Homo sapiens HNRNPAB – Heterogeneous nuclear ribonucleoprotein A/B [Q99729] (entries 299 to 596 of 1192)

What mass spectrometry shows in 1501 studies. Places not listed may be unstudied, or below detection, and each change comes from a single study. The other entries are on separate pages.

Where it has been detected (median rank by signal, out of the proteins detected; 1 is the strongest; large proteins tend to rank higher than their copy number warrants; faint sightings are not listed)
- SET-2 cells [rank 460 of 5900 (1 study)]
- NCI-H1650 cells [rank 340 of 3300 (1 study)]
- cancer cell lines [rank 500 of 6900 (2 studies, 240 to 750)]
- pluripotent stem cell-derived neurons [rank 380 of 4100 (1 study)]
- kidney endothelial cells [rank 550 of 8500 (1 study)]
- A-498 cells [rank 440 of 5300 (2 studies, 390 to 490)]
- PC-3 cells [rank 460 of 5800 (10 studies, middle half 250 to 590)]
- CD8+ CAR-T cells [rank 480 of 6400 (1 study)]
- SCC61 cells [rank 350 of 3300 (1 study)]
- A549 cells [rank 480 of 6200 (33 studies, middle half 350 to 600)]
- MOLT-16 cells [rank 350 of 3400 (1 study)]
- liver sinusoidal endothelial cells [rank 500 of 6800 (1 study)]
- oral squamous cell carcinoma [rank 410 of 4600 (1 study)]
- lung endothelial cells [rank 560 of 8500 (1 study)]
- 1BR3-hTERT cells [rank 520 of 7400 (1 study)]
- SNU-423 cells [rank 500 of 6600 (1 study)]
- AsPC-1 cells [rank 390 of 4000 (3 studies, 310 to 570)]
- KM12SM cells [rank 500 of 6700 (1 study)]
- BT40 cells [rank 420 of 4600 (1 study)]
- bone marrow leukemic blasts [rank 290 of 2200 (1 study)]
- SUM159PT cells [rank 460 of 5600 (6 studies, 200 to 940)]
- CD4+CCR6+ T cells [rank 440 of 5000 (1 study)]
- differentiated SH-SY5Y cells [rank 230 of 1300 (1 study)]
- HepG2 cells [rank 480 of 5800 (21 studies, middle half 370 to 940)]
- BJ-5ta cells [rank 500 of 6400 (1 study)]
- ACHN cells [rank 370 of 3400 (1 study)]
- bone marrow mesenchymal progenitor cells [rank 370 of 3500 (1 study)]
- skin tumor [rank 370 of 3500 (2 studies, 340 to 410)]
- HUVEC [rank 490 of 6000 (7 studies, 170 to 710)]
- THP-1 cells (Homo sapiens with Semliki Forest virus) [rank 440 of 4900 (1 study)]
- limbal epithelial stem cells [rank 400 of 4100 (1 study)]
- iPSC-derived neural stem cells [rank 240 of 1500 (1 study)]
- NCI-H1568 cells [rank 540 of 7200 (1 study)]
- Mono-Mac-6 cells [rank 490 of 6000 (1 study)]
- RH36 cells [rank 420 of 4300 (1 study)]
- dermal lymphatic endothelial cells [rank 440 of 4600 (1 study)]
- 1321N1 cells [rank 670 of 11000 (1 study)]
- iPSC-derived podocytes [rank 380 of 3400 (1 study)]
- tumor pericytes [rank 480 of 5600 (1 study)]
- P12-ICHIKAWA cells [rank 370 of 3300 (1 study)]
- Huh7 cells (Homo sapiens with SARS coronavirus) [rank 520 of 6500 (1 study)]
- 2102Ep cells [rank 370 of 3200 (1 study)]
- Hep3B2.1-7 cells [rank 530 of 6600 (1 study)]
- RPE1 cells [rank 360 of 3000 (5 studies, 350 to 640)]
- OECM-1 cells [rank 530 of 6700 (1 study)]
- luminal progenitor cells [rank 500 of 5800 (1 study)]
- urothelial cells [rank 570 of 7500 (1 study)]
- SK-HEP-1 cells [rank 390 of 3600 (1 study)]
- iPSC-derived neurons [rank 540 of 6800 (6 studies, 140 to 1700)]
- U-937 cells [rank 460 of 4900 (7 studies, 150 to 780)]
- JJN-3 cells [rank 600 of 8400 (1 study)]
- ERα-CALUX cells [rank 450 of 4700 (1 study)]
- RPTEC/TERT1 cells [rank 380 of 3300 (2 studies, 330 to 430)]
- Huh7 cells (Homo sapiens with MERS coronavirus) [rank 540 of 6900 (1 study)]
- NT2-D1 cells [rank 460 of 4800 (1 study)]
- Panc-1 cells [rank 480 of 5300 (9 studies, middle half 370 to 510)]
- H1944 cells [rank 340 of 2700 (1 study)]
- MDA-MB-231 cells [rank 430 of 4100 (40 studies, middle half 270 to 660)]
- liver endothelial cells [rank 610 of 8400 (1 study)]
- Caki-1 cells [rank 310 of 2200 (3 studies, 200 to 350)]
- ECRF24 cells [rank 390 of 3300 (1 study)]
- HCT116 cells [rank 480 of 5100 (34 studies, middle half 300 to 600)]
- pelvis [rank 500 of 5400 (1 study)]
- OCI cells [rank 360 of 2900 (1 study)]
- aortic endothelial cells [rank 530 of 6100 (2 studies, 510 to 540)]
- SK-N-SH cells (Homo sapiens with West Nile virus) [rank 390 of 3200 (1 study)]
- PANC-1 and stellate cell co-culture [rank 320 of 2200 (1 study)]
- Hs 766T cells [rank 340 of 2400 (2 studies, 280 to 390)]
- iPSC-derived cardiomyocytes [rank 470 of 4600 (8 studies, middle half 320 to 570)]
- UM-UC-3 cells [rank 440 of 4100 (2 studies, 300 to 590)]
- MDA-MB-231-LM2 cells [rank 510 of 5600 (1 study)]
- H1299 cells [rank 590 of 7300 (3 studies, 470 to 2000)]
- olfactory neuroepithelial cells [rank 370 of 2900 (1 study)]
- skin organoid epidermis [rank 580 of 7100 (1 study)]
- induced regulatory T cells [rank 410 of 3500 (1 study)]
- EBC-1 cells [rank 490 of 5000 (2 studies, 180 to 800)]
- breast tumor [rank 400 of 3200 (9 studies, middle half 300 to 640)]
- urothelial cells (Homo sapiens with BK polyomavirus) [rank 610 of 7500 (1 study)]
- KM12C cells [rank 580 of 6800 (1 study)]
- seminal vesicle [rank 300 of 1800 (1 study)]
- cardiac endothelial cells [rank 640 of 8400 (1 study)]
- HSB-2 cells [rank 400 of 3300 (1 study)]
- CD4+ CAR-T cells [rank 500 of 5100 (1 study)]
- ALL-SIL cells [rank 400 of 3300 (1 study)]
- prostate cancer organoids [rank 590 of 7100 (1 study)]
- HEK293T cells (Homo sapiens with Human immunodeficiency virus 1) [rank 200 of 800 (1 study)]
- iPSC-derived cardioids [rank 480 of 4600 (1 study)]
- activated CD4+ T cells [rank 410 of 3400 (1 study)]
- RD cells [rank 620 of 7700 (2 studies, 510 to 730)]
- H4 neuroglioma cells [rank 420 of 3500 (1 study)]
- blood outgrowth endothelial cells [rank 650 of 8300 (1 study)]
- ascending colon [rank 340 of 2300 (1 study)]
- cardiac microtissue [rank 410 of 3300 (1 study)]
- T cells [rank 440 of 3700 (7 studies, 230 to 750)]
- enteroids [rank 580 of 6300 (1 study)]
- A549 cells (Homo sapiens with Human adenovirus C serotype 5) [rank 540 of 5600 (1 study)]
- TEX cells [rank 600 of 6800 (1 study)]
- SK-N-SH cells (Homo sapiens with Japanese encephalitis virus) [rank 410 of 3200 (1 study)]
- RKO cells [rank 530 of 5200 (9 studies, middle half 480 to 950)]
- SK-N-SH cells [rank 420 of 3300 (1 study)]
- ES-2 cells [rank 510 of 4800 (1 study)]
- naive pluripotent stem cells [rank 480 of 4300 (1 study)]
- WPMY-1 cells [rank 410 of 3100 (1 study)]
- ABC-1 cells [rank 420 of 3300 (1 study)]
- iPSC-derived astrocytes (Homo sapiens with JC polyomavirus) [rank 640 of 7600 (1 study)]
- hTERT RPE-1 cells [rank 620 of 7100 (3 studies, 300 to 2400)]
- brain organoids (Homo sapiens with Oropouche virus) [rank 540 of 5200 (1 study)]
- pancreatic ductal adenocarcinoma xenograft (Homo sapiens with Mus musculus) [rank 400 of 2800 (1 study)]
- BxPC-3 cells [rank 430 of 3300 (3 studies, 350 to 430)]
- vertebra [rank 560 of 5700 (1 study)]
- NALM-6 cells [rank 680 of 8100 (1 study)]
- HEL cells [rank 560 of 5500 (1 study)]
- DU145 cells [rank 590 of 6200 (2 studies, 370 to 820)]
- adrenal gland [rank 600 of 6300 (3 studies, 450 to 1400)]
- LUHMES cells [rank 520 of 4700 (2 studies, 500 to 530)]
- U2OS cells [rank 520 of 4800 (20 studies, middle half 420 to 710)]
- pheochromocytoma cells [rank 450 of 3600 (1 study)]
- Flp-In T-REx 293 cells [rank 690 of 8300 (1 study)]
- HPAC cells [rank 370 of 2400 (3 studies, 370 to 390)]
- SKOV3-IP1 cells [rank 600 of 6300 (1 study)]
- OKF6/TERT1 cells [rank 490 of 4100 (1 study)]
- dermal microvascular endothelial cells [rank 630 of 6700 (2 studies, 200 to 1100)]
- occipital cortex [rank 480 of 3800 (1 study)]
- fibroblasts (Homo sapiens with human cytomegalovirus) [rank 630 of 6600 (1 study)]
- OSU-CLL cells [rank 220 of 840 (1 study)]
- pancreatic stellate cells [rank 400 of 2600 (2 studies, 370 to 420)]
- SW1990 cells [rank 650 of 7000 (1 study)]
- SiHa cells (Homo sapiens with Human papillomavirus type 16) [rank 480 of 3900 (1 study)]
- LGG275 astrocytoma cells [rank 570 of 5300 (1 study)]
- KMS-34 cells [rank 530 of 4700 (1 study)]
- astrocytes [rank 490 of 4000 (3 studies, 320 to 780)]
- PL45 cells [rank 390 of 2500 (1 study)]
- N/TERT keratinocytes [rank 540 of 4700 (1 study)]
- NCI-H1975 cells [rank 590 of 5500 (2 studies, 430 to 740)]
- KBM-7 cells [rank 690 of 7500 (1 study)]
- COR-L24 cells [rank 740 of 8500 (1 study)]
- OVSAHO cells [rank 560 of 5000 (1 study)]
- KM12L4a cells [rank 600 of 5600 (1 study)]
- U251 cells [rank 590 of 5400 (3 studies, 140 to 880)]
- low-density neutrophils [rank 460 of 3200 (1 study)]
- U-87 MG cells [rank 690 of 7400 (3 studies, 180 to 1000)]
- 143B cells [rank 540 of 4500 (1 study)]
- SK-OV-3 cells [rank 470 of 3400 (6 studies, 180 to 1200)]
- colon goblet cells [rank 670 of 6800 (1 study)]
- HBLAK cells [rank 400 of 2400 (1 study)]
- T47D cells [rank 530 of 4300 (8 studies, middle half 390 to 610)]
- MO3.13 cells [rank 350 of 1800 (4 studies, 160 to 630)]
- naive T cells [rank 600 of 5400 (1 study)]
- SNU-C5 cells (Homo sapiens with Escherichia coli) [rank 790 of 9100 (1 study)]
- ventricular zone [rank 420 of 2600 (1 study)]
- RT-112 cells [rank 420 of 2600 (2 studies, 160 to 680)]
- pancreatic duct-like organoids [rank 590 of 5200 (2 studies, 500 to 680)]
- brainstem organoids [rank 450 of 3000 (1 study)]
- THP-1 macrophages [rank 470 of 3200 (11 studies, middle half 380 to 760)]
- 92-1 cells [rank 450 of 2900 (1 study)]
- aortic smooth muscle cells [rank 600 of 5300 (1 study)]
- UPMD2 cells [rank 470 of 3200 (1 study)]
- thyroid [rank 370 of 1900 (3 studies, 180 to 790)]
- SW480 and SW620 cells [rank 510 of 3700 (1 study)]
- midbrain organoids [rank 560 of 4400 (2 studies, 440 to 680)]
- LN-18 cells [rank 410 of 2300 (1 study)]
- GAMG cells [rank 720 of 7000 (2 studies, 550 to 880)]
- BPH1 cells [rank 340 of 1600 (1 study)]
- CaOV3 cells [rank 610 of 5000 (1 study)]
- C-33 A cells [rank 320 of 1400 (1 study)]
- glioblastoma [rank 520 of 3600 (7 studies, 89 to 3000)]
- amniotic fluid cells [rank 450 of 2700 (1 study)]
- MUTZ-3 cells [rank 560 of 4200 (1 study)]
- umbilical vein endothelial cells [rank 560 of 4100 (6 studies, 290 to 1100)]
- WM239A cells [rank 740 of 7200 (1 study)]
- infrarenal aorta [rank 420 of 2300 (1 study)]
- VM-Cub-1 cells [rank 430 of 2400 (1 study)]
- HPB-ALL cells [rank 500 of 3200 (1 study)]
- memory T cells [rank 650 of 5500 (1 study)]
- cortical plate [rank 450 of 2600 (1 study)]
- head and neck squamous cell carcinoma tumor [rank 840 of 9200 (1 study)]
- ovarian tumor [rank 760 of 7300 (3 studies, 620 to 780)]
- HaCaT cells (Homo sapiens with Human alphaherpesvirus 1) [rank 680 of 5800 (1 study)]
- NB1 cells [rank 820 of 8300 (2 studies, 460 to 1200)]
- D283 Med cells [rank 890 of 9600 (1 study)]
- monocytes [rank 490 of 2900 (4 studies, 320 to 1200)]
- intestine [rank 420 of 2200 (1 study)]
- colorectal tumor [rank 580 of 4000 (5 studies, 270 to 1700)]
- induced hepatocytes [rank 700 of 5900 (1 study)]
- keratinocytes [rank 580 of 4100 (6 studies, 410 to 820)]
- iPSC-derived neuronal cells [rank 800 of 7600 (1 study)]
- glioblastoma tumor [rank 520 of 3100 (1 study)]
- iPSC-derived skeletal muscle cells [rank 320 of 1200 (1 study)]
- cortical organoids [rank 640 of 4800 (5 studies, 320 to 2200)]
- CFPAC-1 cells [rank 430 of 2200 (2 studies, 430 to 440)]
- fibroblasts (Homo sapiens with Human betaherpesvirus 5) [rank 770 of 6900 (1 study)]
- organotypic epidermis [rank 770 of 6700 (1 study)]
- IMR-90 cells [rank 810 of 7500 (1 study)]
- HaCaT cells [rank 450 of 2300 (10 studies, middle half 330 to 590)]
- cytotrophoblast progenitor cells [rank 510 of 2900 (1 study)]
- LOUCY cells [rank 570 of 3600 (1 study)]
- iPS cells [rank 550 of 3400 (5 studies, 340 to 580)]
- gastric cancer cell lines [rank 820 of 7500 (1 study)]
- neuroblastoma cells [rank 460 of 2300 (2 studies, 380 to 530)]
- urothelial tumoroids [rank 590 of 3800 (1 study)]
- cervical squamous cell carcinoma cells [rank 760 of 6300 (1 study)]
- alveolar type 2 epithelial cells [rank 480 of 2600 (1 study)]
- VCaP cells [rank 750 of 6300 (2 studies, 610 to 890)]
- epidermal keratinocytes [rank 520 of 2900 (3 studies, 400 to 620)]
- Capan-2 cells [rank 470 of 2400 (3 studies, 370 to 720)]
- CHLA-266 cells [rank 500 of 2700 (1 study)]
- microglia [rank 810 of 7200 (1 study)]
- SCaBER cells [rank 700 of 5400 (1 study)]
- OCI-Ly1 cells [rank 850 of 7900 (1 study)]
- MCF7 and T47D cells [rank 830 of 7400 (1 study)]
- intermediate monocytes [rank 620 of 4100 (1 study)]
- 451Lu cells [rank 600 of 4000 (1 study)]
- HL-60 cells [rank 590 of 3800 (5 studies, 99 to 880)]
- hepatic stellate cells [rank 770 of 6400 (1 study)]
- cardiac organoids [rank 700 of 5200 (2 studies, 620 to 780)]
- iPSC-derived neural stem cells (Homo sapiens with Dengue virus) [rank 380 of 1500 (1 study)]
- NIH:OVCAR-3 cells [rank 690 of 4900 (1 study)]
- HFFF2 cells (Homo sapiens with Human betaherpesvirus 5) [rank 810 of 6800 (1 study)]
- A431/CCKBR cells [rank 580 of 3500 (1 study)]
- urothelial tumor cells [rank 610 of 3700 (1 study)]
- thymus [rank 550 of 3100 (1 study)]
- A549-hACE2 cells (Homo sapiens with Severe acute respiratory syndrome coronavirus 2) [rank 820 of 6700 (1 study)]
- circulating osteoprogenitor cells [rank 540 of 2900 (1 study)]
- HFFF-TERT fibroblasts (Homo sapiens with Human betaherpesvirus 5) [rank 840 of 7000 (2 studies, 520 to 1200)]
- LM3 cells [rank 730 of 5300 (1 study)]
- air-liquid interface bronchial epithelial cultures (Homo sapiens with Rhinovirus C) [rank 440 of 1900 (1 study)]
- menstrual blood-derived mesenchymal stem cells [rank 360 of 1300 (1 study)]
- MRC-5 cells (Homo sapiens with Simian adenovirus Y25 with Severe acute respiratory syndrome coronavirus 2) [rank 780 of 5900 (1 study)]
- retinal pigment epithelium [rank 850 of 7100 (1 study)]
- nasal epithelium ALI culture [rank 660 of 4300 (1 study)]
- HFF-1 cells (Homo sapiens with Human betaherpesvirus 5) [rank 720 of 5100 (1 study)]
- SNU-C5 cells [rank 910 of 8000 (1 study)]
- Huh1 cells [rank 780 of 5900 (2 studies, 360 to 1200)]
- liver metastasis [rank 860 of 7000 (1 study)]
- LX-2 cells [rank 880 of 7300 (2 studies, 740 to 1000)]
- C1R cells [rank 490 of 2200 (1 study)]
- induced neurons [rank 790 of 5900 (5 studies, 76 to 1600)]
- tumor [rank 820 of 6200 (1 study)]
- retina [rank 660 of 4100 (2 studies, 390 to 940)]
- nasal epithelium ALI culture (Homo sapiens with Severe acute respiratory syndrome coronavirus 2) [rank 680 of 4300 (1 study)]
- brain [rank 740 of 5100 (3 studies, 600 to 1600)]
- neural stem cell spheroids [rank 540 of 2600 (1 study)]
- differentiated neural progenitor cells [rank 800 of 5900 (1 study)]
- A549-hACE2 cells [rank 860 of 6700 (1 study)]
- CHME3 cells [rank 650 of 3800 (1 study)]
- CD8+ T cells [rank 510 of 2400 (4 studies, 210 to 640)]
- neural retina [rank 300 of 810 (1 study)]
- esophageal epithelium [rank 530 of 2500 (1 study)]
- brain microvascular endothelial cells [rank 740 of 4900 (5 studies, 590 to 810)]
- naive B cells [rank 610 of 3300 (2 studies, 490 to 730)]
- regulatory T cells [rank 590 of 3100 (1 study)]
- WM-266-4 cells [rank 530 of 2500 (1 study)]
- HFF-1 cells [rank 730 of 4700 (4 studies, 460 to 1000)]
- LNCaP AI cells [rank 880 of 6700 (1 study)]
- chorionic villi [rank 420 of 1500 (1 study)]
- podocytes [rank 560 of 2700 (2 studies, 550 to 570)]
- HPNE cells [rank 760 of 4900 (1 study)]
- lateral ganglionic eminence [rank 300 of 770 (1 study)]
- iPSC-derived microglia [rank 760 of 4800 (4 studies, 670 to 2000)]
- LNCaP cells [rank 770 of 5000 (8 studies, middle half 570 to 950)]
- teratoma [rank 640 of 3400 (1 study)]
- cardiac fibroblasts [rank 620 of 3200 (2 studies, 520 to 720)]
- SNU-387 cells [rank 880 of 6300 (2 studies, 690 to 1100)]
- trophectoderm stem cells [rank 600 of 3000 (1 study)]
- epithelial cells [rank 590 of 2900 (1 study)]
- intrahepatic cholangiocarcinoma cell lines [rank 570 of 2700 (1 study)]
- CD8+ T cell clones [rank 600 of 2800 (1 study)]
- HMEC-1 cells [rank 640 of 3300 (1 study)]
- SU-DIPGXIII cells [rank 570 of 2600 (1 study)]
- DKFZ-BT40 cells [rank 850 of 5600 (1 study)]
- DKFZ-BT66 cells [rank 860 of 5700 (1 study)]
- QH cells [rank 680 of 3500 (1 study)]
- conventional CD4+ T cells [rank 620 of 3000 (1 study)]
- jejunal mucosa [rank 920 of 6400 (1 study)]
- HCC38 cells [rank 360 of 960 (1 study)]
- dental pulp stem cells [rank 760 of 4400 (1 study)]
- parietal cortex [rank 700 of 3700 (1 study)]
- RERF-LC-KJ cells [rank 660 of 3300 (1 study)]
- metastatic tumor [rank 530 of 2100 (1 study)]
- fibroblasts (Homo sapiens with Murine respirovirus) [rank 990 of 7300 (1 study)]
- A1847 cells [rank 770 of 4400 (1 study)]
- Huh-7 Lunet cells [rank 610 of 2700 (1 study)]
- hepatic progenitor cells [rank 680 of 3400 (1 study)]
- cancer-associated fibroblasts [rank 970 of 6700 (2 studies, 540 to 1400)]
- HFFF-TERT fibroblasts [rank 980 of 6900 (2 studies, 960 to 1000)]
- 3D intestinal model [rank 390 of 1100 (1 study)]
- HEK293T cells (Homo sapiens with Severe acute respiratory syndrome coronavirus 2) [rank 860 of 5200 (1 study)]
- HFF-1 cells (Homo sapiens with Monkeypox virus) [rank 650 of 3000 (1 study)]
- B cells [rank 640 of 2900 (3 studies, 600 to 1500)]
- CD3+ T cells [rank 660 of 3100 (1 study)]
- pelvis bone marrow [rank 880 of 5500 (1 study)]
- hepatocyte-like cells [rank 680 of 3300 (1 study)]
- pancreatic tumor epithelium [rank 670 of 3200 (1 study)]
- SiHa cells [rank 460 of 1400 (1 study)]
- colon mucosa [rank 740 of 3700 (4 studies, 550 to 1500)]
- iPSC-derived astrocytes [rank 1000 of 6800 (4 studies, 480 to 1900)]
- mitral valve [rank 660 of 3000 (1 study)]
- SUIT-2.028 cells [rank 500 of 1700 (1 study)]